== ZMO1820 Nitrogen fixation protein FixT in Zymomonas mobilis ==

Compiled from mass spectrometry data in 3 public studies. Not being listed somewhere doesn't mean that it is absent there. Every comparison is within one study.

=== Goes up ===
cellobiose-adapted growth vs glucose growth, in cell pellets of Zymomonas mobilis ZM4 expressing Caulobacter crescentus glycosyl hydrolase GH3: 1.9-fold (n=3)
minimal vs rich medium, anaerobic, stationary phase, in Zymomonas mobilis ZM4 cells grown in minimal medium with glucose vs Zymomonas mobilis ZM4 cells grown in rich medium with glucose: quantified only in MMG anaerobic stationary (n=3)
ammonium-limited shift to N2 fixation (1 h) vs ammonium-replete control at 1 h, in anaerobic minimal-medium cultures of Zymomonas mobilis ZM4 grown on glucose: 1.5-fold (n=2)
ammonium-limited shift to N2 fixation (2 h) vs ammonium-replete control at 2 h, in anaerobic minimal-medium cultures of Zymomonas mobilis ZM4 grown on glucose: 3.9-fold (n=2)
6 h vs first sample during ammonium-limited shift to N2 fixation, in anaerobic minimal-medium cultures of Zymomonas mobilis ZM4 grown on glucose: 8-fold (n=3)

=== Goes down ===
15 mM NH4Cl added for 120 min vs N2-fixing control without ammonium, in anaerobic minimal-medium cultures of Zymomonas mobilis ZM4 grown on glucose: 1.6-fold (n=2)